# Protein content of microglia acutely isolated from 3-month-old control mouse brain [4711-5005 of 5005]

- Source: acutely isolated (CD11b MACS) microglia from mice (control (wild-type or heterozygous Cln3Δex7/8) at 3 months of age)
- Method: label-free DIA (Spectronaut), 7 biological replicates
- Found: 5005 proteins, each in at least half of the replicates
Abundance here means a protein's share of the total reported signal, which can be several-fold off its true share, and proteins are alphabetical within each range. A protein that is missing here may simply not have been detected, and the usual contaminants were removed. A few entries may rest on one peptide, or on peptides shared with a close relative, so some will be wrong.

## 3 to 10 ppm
- Abcb1b, ATP-dependent translocase ABCB1 [P06795]
- Acsbg1, Long-chain-fatty-acid--CoA ligase ACSBG1 [Q99PU5]
- Adam22, Disintegrin and metalloproteinase domain-containing protein 22 [Q9R1V6]
- Adcy7, Adenylate cyclase type 7 [P51829]
- Add2, Beta-adducin [Q9QYB8]
- Adprm, Manganese-dependent ADP-ribose/CDP-alcohol diphosphatase [Q99KS6]
- Afdn, Afadin [Q9QZQ1]
- Agpat4, 1-acyl-sn-glycerol-3-phosphate acyltransferase delta [Q8K4X7]
- Akap5, A-kinase anchor protein 5 [D3YVF0]
- Alpl, Alkaline phosphatase, tissue-nonspecific isozyme [P09242]
- Anapc7, Anaphase-promoting complex subunit 7 [Q9WVM3]
- Ankmy2, Ankyrin repeat and MYND domain-containing protein 2 [Q3TPE9]
- Ap4b1, AP-4 complex subunit beta-1 [Q9WV76]
- Arfip2, Arfaptin-2 [Q8K221]
- Arrdc1, Arrestin domain-containing protein 1 [Q99KN1]
- Ascc1, Activating signal cointegrator 1 complex subunit 1 [Q9D8Z1]
- Bad, Bcl2-associated agonist of cell death [Q61337]
- Bloc1s6, Biogenesis of lysosome-related organelles complex 1 subunit 6 [Q9R0C0]
- Ca4, Carbonic anhydrase 4 [Q64444]
- Cacna2d1, Voltage-dependent calcium channel subunit alpha-2/delta-1 [O08532]
- Ccdc25, Coiled-coil domain-containing protein 25 [Q78PG9]
- Cdk17, Cyclin-dependent kinase 17 [Q8K0D0]
- Cdkn2aipnl, CDKN2AIP N-terminal-like protein [Q9D211]
- Cert1, Ceramide transfer protein [Q9EQG9]
- Cfap418, Cilia- and flagella-associated protein 418 [Q3UJP5]
- Chmp7, Charged multivesicular body protein 7 [Q8R1T1]
- Clcn6, H(+)/Cl(-) exchange transporter 6 [O35454]
- Clec7a, C-type lectin domain family 7 member A [Q6QLQ4]
- Coa6, Cytochrome c oxidase assembly factor 6 homolog [Q8BGD8]
- Coq5, 2-methoxy-6-polyprenyl-1,4-benzoquinol methylase, mitochondrial [Q9CXI0]
- Ctnna2, Catenin alpha-2 [Q61301]
- Dbn1, Drebrin [Q9QXS6]
- Dcp1a, mRNA-decapping enzyme 1A [Q91YD3]
- Dennd1b, DENN domain-containing protein 1B [Q3U1T9]
- Dennd1c, DENN domain-containing protein 1C [Q8CFK6]
- Dnmt3a, DNA (cytosine-5)-methyltransferase 3A [O88508]
- Dpcd, Protein DPCD [Q8BPA8]
- Dph1, 2-(3-amino-3-carboxypropyl)histidine synthase subunit 1 [Q5NCQ5]
- Dusp12, Dual specificity protein phosphatase 12 [Q9D0T2]
- Dusp22, Dual specificity protein phosphatase 22 [Q99N11]
- Dusp7, Dual specificity protein phosphatase 7 [Q91Z46]
- Eef2k, Eukaryotic elongation factor 2 kinase [O08796]
- Ehd3, EH domain-containing protein 3 [Q9QXY6]
- Eif2d, Eukaryotic translation initiation factor 2D [Q61211]
- Evi2b, Protein EVI2B [Q8VD58]
- Fabp7, Fatty acid-binding protein, brain [P51880]
- Fam114a1, Protein Noxp20 [Q9D281]
- Fbxl15, F-box/LRR-repeat protein 15 [Q91W61]
- Fgd4, FYVE, RhoGEF and PH domain-containing protein 4 [Q91ZT5]
- Fggy, FGGY carbohydrate kinase domain-containing protein [A2AJL3]
- Flcn, Folliculin [Q8QZS3]
- Focad, Focadhesin [A2AKG8]
- Gad2, Glutamate decarboxylase 2 [P48320]
- Garnl3, GTPase-activating Rap/Ran-GAP domain-like protein 3 [Q3V0G7]
- Gatb, Glutamyl-tRNA(Gln) amidotransferase subunit B, mitochondrial [Q99JT1]
- Gatc, Glutamyl-tRNA(Gln) amidotransferase subunit C, mitochondrial [Q8CBY0]
- Gba2, Non-lysosomal glucosylceramidase [Q69ZF3]
- Gcat, 2-amino-3-ketobutyrate coenzyme A ligase, mitochondrial [O88986]
- Gdap1, Ganglioside-induced differentiation-associated protein 1 [O88741]
- Gdpgp1, GDP-D-glucose phosphorylase 1 [Q3TLS3]
- Ggt5, Glutathione hydrolase 5 proenzyme [Q9Z2A9]
- Gigyf2, GRB10-interacting GYF protein 2 [Q6Y7W8]
- Gldc, Glycine dehydrogenase (decarboxylating), mitochondrial [Q91W43]
- Glmn, Glomulin [Q8BZM1]
- Gmeb2, Glucocorticoid modulatory element-binding protein 2 [P58929]
- Gng3, Guanine nucleotide-binding protein G(I)/G(S)/G(O) subunit gamma-3 [P63216]
- Grk6, G protein-coupled receptor kinase 6 [O70293]
- Gstm7, Glutathione S-transferase Mu 7 [Q80W21]
- Gtdc1, tRNA-queuosine alpha-mannosyltransferase [Q8BW56]
- Hdhd3, Haloacid dehalogenase-like hydrolase domain-containing protein 3 [Q9CYW4]
- Hltf, Helicase-like transcription factor [Q6PCN7]
- Hsd11b1, 11-beta-hydroxysteroid dehydrogenase 1 [P50172]
- Ifit2, Interferon-induced protein with tetratricopeptide repeats 2 [Q64112]
- Inpp5b, Type II inositol 1,4,5-trisphosphate 5-phosphatase [Q8K337]
- Iqgap2, Ras GTPase-activating-like protein IQGAP2 [Q3UQ44]
- Kansl3, KAT8 regulatory NSL complex subunit 3 [A2RSY1]
- Katnal1, Katanin p60 ATPase-containing subunit A-like 1 [Q8K0T4]
- Kif21b, Kinesin-like protein KIF21B [Q9QXL1]
- Kifap3, Kinesin-associated protein 3 [P70188]
- Krit1, Krev interaction trapped protein 1 [Q6S5J6]
- Lat2, Linker for activation of T-cells family member 2 [Q9JHL0]
- Ldlrap1, Low density lipoprotein receptor adapter protein 1 [Q8C142]
- Lrrc58, Leucine-rich repeat-containing protein 58 [Q3UGP9]
- Lrrc8a, Volume-regulated anion channel subunit LRRC8A [Q80WG5]
- Map2k5, Dual specificity mitogen-activated protein kinase kinase 5 [Q9WVS7]
- Mcm2, DNA replication licensing factor MCM2 [P97310]
- Mcm4, DNA replication licensing factor MCM4 [P49717]
- Meak7, MTOR-associated protein MEAK7 [Q8K0P3]
- Milr1, Allergin-1 [Q3TB92]
- Mphosph8, M-phase phosphoprotein 8 [Q3TYA6]
- Mrpl24, Large ribosomal subunit protein uL24m [Q9CQ06]
- Mrps18b, Small ribosomal subunit protein mS40 [Q99N84]
- Mrps26, Small ribosomal subunit protein mS26 [Q80ZS3]
- Mrps28, Small ribosomal subunit protein bS1m [Q9CY16]
- Mrs2, Magnesium transporter MRS2 homolog, mitochondrial [Q5NCE8]
- Msto1, Protein misato homolog 1 [Q2YDW2]
- Nbeal2, Neurobeachin-like protein 2 [Q6ZQA0]
- Ndrg4, Protein NDRG4 [Q8BTG7]
- Nfasc, Neurofascin [Q810U3]
- Nfkbie, NF-kappa-B inhibitor epsilon [O54910]
- Nlrp3, NACHT, LRR and PYD domains-containing protein 3 [Q8R4B8]
- Nmd3, 60S ribosomal export protein NMD3 [Q99L48]
- Nmt2, Glycylpeptide N-tetradecanoyltransferase 2 [O70311]
- Nrbf2, Nuclear receptor-binding factor 2 [Q8VCQ3]
- Nudt13, NAD(P)H pyrophosphatase NUDT13, mitochondrial [Q8JZU0]
- Nudt19, Acyl-coenzyme A diphosphatase NUDT19 [P11930]
- Nudt4, Diphosphoinositol polyphosphate phosphohydrolase 2 [Q8R2U6]
- Ogg1, N-glycosylase/DNA lyase [O08760]
- P33monox, Putative monooxygenase p33MONOX [Q9DBN4]
- Pak4, Serine/threonine-protein kinase PAK 4 [Q8BTW9]
- Parg, Poly(ADP-ribose) glycohydrolase [O88622]
- Pars2, Probable proline--tRNA ligase, mitochondrial [Q8CFI5]
- Pdlim2, PDZ and LIM domain protein 2 [Q8R1G6]
- Pex5, Peroxisomal targeting signal 1 receptor [O09012]
- Pgpep1, Pyroglutamyl-peptidase 1 [Q9ESW8]
- Phf11, PHD finger protein 11 [A6H5X4]
- Pik3c2a, Phosphatidylinositol 4-phosphate 3-kinase C2 domain-containing subunit alpha [Q61194]
- Pik3ca, Phosphatidylinositol 4,5-bisphosphate 3-kinase catalytic subunit alpha isoform [P42337]
- Pir, Pirin [Q9D711]
- Plcb1, 1-phosphatidylinositol 4,5-bisphosphate phosphodiesterase beta-1 [Q9Z1B3]
- Pnpla6, Patatin-like phospholipase domain-containing protein 6 [Q3TRM4]
- Pofut2, GDP-fucose protein O-fucosyltransferase 2 [Q8VHI3]
- Ppfibp2, Liprin-beta-2 [O35711]
- Pptc7, Protein phosphatase PTC7 homolog [Q6NVE9]
- Prkg1, cGMP-dependent protein kinase 1 [P0C605]
- Prmt3, Protein arginine N-methyltransferase 3 [Q922H1]
- Psmg3, Proteasome assembly chaperone 3 [Q9CZH3]
- Ralgapb, Ral GTPase-activating protein subunit beta [Q8BQZ4]
- Ralgps2, Ras-specific guanine nucleotide-releasing factor RalGPS2 [Q9ERD6]
- Relch, RAB11-binding protein RELCH [Q148V7]
- Rgl3, Ral guanine nucleotide dissociation stimulator-like 3 [Q3UYI5]
- Rgs14, Regulator of G-protein signaling 14 [P97492]
- Rint1, RAD50-interacting protein 1 [Q8BZ36]
- Rnf130, E3 ubiquitin-protein ligase RNF130 [Q8VEM1]
- Rpap3, RNA polymerase II-associated protein 3 [Q9D706]
- Rrp1, Ribosomal RNA processing protein 1 homolog A [P56183]
- Rrp12, RRP12-like protein [Q6P5B0]
- Sdhaf2, Succinate dehydrogenase assembly factor 2, mitochondrial [Q8C6I2]
- Serpina1e, Alpha-1-antitrypsin 1-5 [Q00898]
- Slc16a3, Monocarboxylate transporter 4 [P57787]
- Slc25a24, Mitochondrial adenyl nucleotide antiporter SLC25A24 [Q8BMD8]
- Slc2a8, Solute carrier family 2, facilitated glucose transporter member 8 [Q9JIF3]
- Slc36a1, Proton-coupled amino acid transporter 1 [Q8K4D3]
- Slc7a10, Asc-type amino acid transporter 1 [P63115]
- Slc8a2, Sodium/calcium exchanger 2 [Q8K596]
- Smg1, Serine/threonine-protein kinase SMG1 [Q8BKX6]
- Sos1, Son of sevenless homolog 1 [Q62245]
- Spire1, Protein spire homolog 1 [Q52KF3]
- Ssh3, Protein phosphatase Slingshot homolog 3 [Q8K330]
- Sun1, SUN domain-containing protein 1 [Q9D666]
- Tab2, TGF-beta-activated kinase 1 and MAP3K7-binding protein 2 [Q99K90]
- Tax1bp1, Tax1-binding protein 1 homolog [Q3UKC1]
- Tbc1d2b, TBC1 domain family member 2B [Q3U0J8]
- Tbrg4, FAST kinase domain-containing protein 4 [Q91YM4]
- Telo2, Telomere length regulation protein TEL2 homolog [Q9DC40]
- Tfrc, Transferrin receptor protein 1 [Q62351]
- Tgfbr2, TGF-beta receptor type-2 [Q62312]
- Timm10b, Mitochondrial import inner membrane translocase subunit Tim10 B [Q9WV96]
- Tmem143, Transmembrane protein 143 [Q8VD26]
- Tmlhe, Trimethyllysine dioxygenase, mitochondrial [Q91ZE0]
- Tmub2, Transmembrane and ubiquitin-like domain-containing protein 2 [Q3V209]
- Tnip1, TNFAIP3-interacting protein 1 [Q9WUU8]
- Tnip2, TNFAIP3-interacting protein 2 [Q99JG7]
- Tnrc6b, Trinucleotide repeat-containing gene 6B protein [Q8BKI2]
- Traf3, TNF receptor-associated factor 3 [Q60803]
- Traf6, TNF receptor-associated factor 6 [P70196]
- Trappc10, Trafficking protein particle complex subunit 10 [Q3TLI0]
- Trappc14, Trafficking protein particle complex subunit 14 [Q3UTZ3]
- Trim21, E3 ubiquitin-protein ligase TRIM21 [Q62191]
- Trim30a, Tripartite motif-containing protein 30A [P15533]
- Trip10, Cdc42-interacting protein 4 [Q8CJ53]
- Trit1, tRNA dimethylallyltransferase [Q80UN9]
- Ttc7a, Tetratricopeptide repeat protein 7A [Q8BGB2]
- Ttpal, Alpha-tocopherol transfer protein-like [Q9D3D0]
- Ttyh3, Protein tweety homolog 3 [Q6P5F7]
- Uap1, UDP-N-acetylhexosamine pyrophosphorylase [Q91YN5]
- Ubr7, Putative E3 ubiquitin-protein ligase UBR7 [Q8BU04]
- Ubxn2b, UBX domain-containing protein 2B [Q0KL01]
- Vars2, Valine--tRNA ligase, mitochondrial [Q3U2A8]
- Vhl, von Hippel-Lindau disease tumor suppressor [P40338]
- Wdr45, WD repeat domain phosphoinositide-interacting protein 4 [Q91VM3]
- Wdr47, WD repeat-containing protein 47 [Q8CGF6]
- Zer1, Protein zer-1 homolog [Q80ZJ6]
- Zfand1, AN1-type zinc finger protein 1 [Q8BFR6]
- Zfyve1, Zinc finger FYVE domain-containing protein 1 [Q810J8]
- Zfyve16, Zinc finger FYVE domain-containing protein 16 [Q80U44]
- Znf622, Cytoplasmic 60S subunit biogenesis factor ZNF622 [Q91VY9]

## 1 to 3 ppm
- Abca3, Phospholipid-transporting ATPase ABCA3 [Q8R420]
- Abl2, Tyrosine-protein kinase ABL2 [Q4JIM5]
- Agfg2, Arf-GAP domain and FG repeat-containing protein 2 [Q80WC7]
- Ankh, Mineralization regulator ANKH [Q9JHZ2]
- Apc, Adenomatous polyposis coli protein [Q61315]
- Aplp2, Amyloid beta precursor like protein 2 [Q06335]
- Arhgef18, Rho guanine nucleotide exchange factor 18 [Q6P9R4]
- Armh3, Armadillo-like helical domain-containing protein 3 [Q6PD19]
- Atp9a, Probable phospholipid-transporting ATPase IIA [O70228]
- B3glct, Beta-1,3-glucosyltransferase [Q8BHT6]
- Bscl2, Seipin [Q9Z2E9]
- Cadm2, Cell adhesion molecule 2 [Q8BLQ9]
- Camkk2, Calcium/calmodulin-dependent protein kinase kinase 2 [Q8C078]
- Camsap1, Calmodulin-regulated spectrin-associated protein 1 [A2AHC3]
- Capn7, Calpain-7 [Q9R1S8]
- Cav2, Caveolin-2 [Q9WVC3]
- Cdh2, Cadherin-2 [P15116]
- Cers5, Ceramide synthase 5 [Q9D6K9]
- Cisd3, CDGSH iron-sulfur domain-containing protein 3, mitochondrial [B1AR13]
- Cln3, Battenin [Q61124]
- Cpne6, Copine-6 [Q9Z140]
- Ctif, CBP80/20-dependent translation initiation factor [Q6PEE2]
- Ctnnd2, Catenin delta-2 [O35927]
- Custos, Protein CUSTOS [Q3UY34]
- Dclk2, Serine/threonine-protein kinase DCLK2 [Q6PGN3]
- Ddx20, Probable ATP-dependent RNA helicase DDX20 [Q9JJY4]
- Dmxl1, DmX-like protein 1 [Q6PNC0]
- Dnaaf5, Dynein axonemal assembly factor 5 [B9EJR8]
- Dpp10, Inactive dipeptidyl peptidase 10 [Q6NXK7]
- Dync1i1, Cytoplasmic dynein 1 intermediate chain 1 [O88485]
- Elp4, Elongator complex protein 4 [Q9ER73]
- Enpep, Glutamyl aminopeptidase [P16406]
- Enpp1, Ectonucleotide pyrophosphatase/phosphodiesterase family member 1 [P06802]
- Enpp6, Glycerophosphocholine cholinephosphodiesterase ENPP6 [Q8BGN3]
- Ephx2, Bifunctional epoxide hydrolase 2 [P34914]
- Eya3, Protein phosphatase EYA3 [P97480]
- Fam117b, Protein FAM117B [Q3U3E2]
- Fgf1, Fibroblast growth factor 1 [P61148]
- Fhl1, Four and a half LIM domains protein 1 [P97447]
- Fxn, Frataxin, mitochondrial [O35943]
- Gas7, Growth arrest-specific protein 7 [Q60780]
- Gbp5, Guanylate-binding protein 5 [Q8CFB4]
- Gnb5, Guanine nucleotide-binding protein subunit beta-5 [P62881]
- Gria2, Glutamate receptor 2 [P23819]
- Hpcal4, Hippocalcin-like protein 4 [Q8BGZ1]
- Hps6, BLOC-2 complex member HPS6 [Q8BLY7]
- Impa2, Inositol monophosphatase 2 [Q91UZ5]
- Itga9, Integrin alpha-9 [B8JK39]
- Itpr1, Inositol 1,4,5-trisphosphate-gated calcium channel ITPR1 [P11881]
- Klhdc4, Kelch domain-containing protein 4 [Q921I2]
- Lpgat1, Acyl-CoA:lysophosphatidylglycerol acyltransferase 1 [Q91YX5]
- Map3k7, Mitogen-activated protein kinase kinase kinase 7 [Q62073]
- Mapda, N6-Methyl-AMP deaminase [Q80SY6]
- Mapk8ip3, C-Jun-amino-terminal kinase-interacting protein 3 [Q9ESN9]
- Mcm7, DNA replication licensing factor MCM7 [Q61881]
- Mettl1, tRNA (guanine-N(7)-)-methyltransferase [Q9Z120]
- Micall1, MICAL-like protein 1 [Q8BGT6]
- Miga1, Mitoguardin 1 [Q4QQM5]
- Mrpl44, Large ribosomal subunit protein mL44 [Q9CY73]
- Msmo1, Methylsterol monooxygenase 1 [Q9CRA4]
- Mtmr10, Myotubularin-related protein 10 [Q7TPM9]
- Nedd1, Protein NEDD1 [P33215]
- Nol3, Nucleolar protein 3 [Q9D1X0]
- Ntan1, Protein N-terminal asparagine amidohydrolase [Q64311]
- Ogfod1, Prolyl 3-hydroxylase OGFOD1 [Q3U0K8]
- Pbxip1, Pre-B-cell leukemia transcription factor-interacting protein 1 [Q3TVI8]
- Peak1, Inactive tyrosine-protein kinase PEAK1 [Q69Z38]
- Plaat3, Phospholipase A and acyltransferase 3 [Q8R3U1]
- Plekhm2, Pleckstrin homology domain-containing family M member 2 [Q80TQ5]
- Plpp6, Polyisoprenoid diphosphate/phosphate phosphohydrolase PLPP6 [Q9D4F2]
- Pls1, Plastin-1 [Q3V0K9]
- Pomgnt2, Protein O-linked-mannose beta-1,4-N-acetylglucosaminyltransferase 2 [Q8BW41]
- Prag1, Inactive tyrosine-protein kinase PRAG1 [Q571I4]
- Psmg4, Proteasome assembly chaperone 4 [P0C7N9]
- Ptp4a1, Protein tyrosine phosphatase type IVA 1 [Q63739]
- Ptp4a3, Protein tyrosine phosphatase type IVA 3 [Q9D658]
- Rab23, Ras-related protein Rab-23 [P35288]
- Rab34, Ras-related protein Rab-34 [Q64008]
- Ralgapa1, Ral GTPase-activating protein subunit alpha-1 [Q6GYP7]
- Rapgef5, Rap guanine nucleotide exchange factor 5 [Q8C0Q9]
- Rbks, Ribokinase [Q8R1Q9]
- Rchy1, RING finger and CHY zinc finger domain-containing protein 1 [Q9CR50]
- Reep2, Receptor expression-enhancing protein 2 [Q8VCD6]
- Rgs2, Regulator of G-protein signaling 2 [O08849]
- Rgs3, Regulator of G-protein signaling 3 [Q9DC04]
- Rnf181, E3 ubiquitin-protein ligase RNF181 [Q9CY62]
- Sec14l1, SEC14-like protein 1 [A8Y5H7]
- Setd2, Histone-lysine N-methyltransferase SETD2 [E9Q5F9]
- Slc25a23, Mitochondrial adenyl nucleotide antiporter SLC25A23 [Q6GQS1]
- Smg7, Nonsense-mediated mRNA decay factor SMG7 [Q5RJH6]
- Smox, Spermine oxidase [Q99K82]
- Snx7, Sorting nexin-7 [Q9CY18]
- Sult4a1, Sulfotransferase 4A1 [P63046]
- Tbc1d8b, TBC1 domain family member 8B [A3KGB4]
- Tcf25, Ribosome quality control complex subunit TCF25 [Q8R3L2]
- Timmdc1, Complex I assembly factor TIMMDC1, mitochondrial [Q8BUY5]
- Tmem176b, Transmembrane protein 176B [Q9R1Q6]
- Trem2, Triggering receptor expressed on myeloid cells 2 [Q99NH8]
- Tubgcp5, Gamma-tubulin complex component 5 [Q8BKN5]
- Ubr3, E3 ubiquitin-protein ligase UBR3 [Q5U430]
- Unc45a, Protein unc-45 homolog A [Q99KD5]
- Wdr73, Integrator complex assembly factor WDR73 [Q9CWR1]
- Zfyve27, Protrudin [Q3TXX3]

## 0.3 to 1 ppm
- Aar2, Protein AAR2 homolog [Q9D2V5]
- Abhd17b, Alpha/beta hydrolase domain-containing protein 17B [Q7M759]
- Inf2, Inverted formin-2 [Q0GNC1]
- Mars2, Methionine--tRNA ligase, mitochondrial [Q499X9]
- Srpk1, SRSF protein kinase 1 [O70551]